## YIP1, Protein transport protein YIP1, Saccharomyces cerevisiae [P53039]

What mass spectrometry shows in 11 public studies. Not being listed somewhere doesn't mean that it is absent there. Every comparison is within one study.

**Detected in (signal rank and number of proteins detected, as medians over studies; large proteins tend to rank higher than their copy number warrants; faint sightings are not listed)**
cultured cells; #2200 of 4300 (10 studies, middle half 1900 to 2400)

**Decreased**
clarified lysate of Saccharomyces cerevisiae BY4742 cells from log-phase culture | desiccated and rehydrated soluble fraction vs total lysate | 7x (n=3)

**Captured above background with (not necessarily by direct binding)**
GFP-trap pull-downs from Saccharomyces cerevisiae W303 cells | Mcm4-GFP pull-down vs untagged control, both untreated | quantified only in Mcm4-GFP, untreated (n=4)